Title: Wolframin (wfs1) in Drosophila melanogaster

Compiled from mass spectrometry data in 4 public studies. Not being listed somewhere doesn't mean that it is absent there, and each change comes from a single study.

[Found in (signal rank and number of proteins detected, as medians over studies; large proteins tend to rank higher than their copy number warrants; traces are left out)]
- S2R+ cells; no. 2500 of 4200 (1 study)
- prepupa; no. 4200 of 6900 (1 study)

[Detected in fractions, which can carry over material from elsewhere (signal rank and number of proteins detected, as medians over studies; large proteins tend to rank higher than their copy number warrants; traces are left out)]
- S2 cells, lipid droplets; no. 810 of 4100 (1 study)

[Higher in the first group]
- Virilizer knockdown vs lacZ control knockdown — Drosophila S2R+ cells — 1.5× (n=4)
- RpS3 heterozygous mutant vs wild type — wing imaginal discs of third-instar larvae of Drosophila melanogaster — 1.6× (n=3)